Oryctolagus cuniculus OLA1 (Obg-like ATPase 1)

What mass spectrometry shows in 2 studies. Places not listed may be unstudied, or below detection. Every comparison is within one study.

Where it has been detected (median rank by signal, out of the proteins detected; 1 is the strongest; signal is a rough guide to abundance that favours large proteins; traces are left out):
heart left ventricle	no. 360 of 4300 (1 study)
liver (Oryctolagus cuniculus with Rabbit haemorrhagic disease virus)	no. 600 of 1200 (1 study)
liver	no. 610 of 1100 (1 study)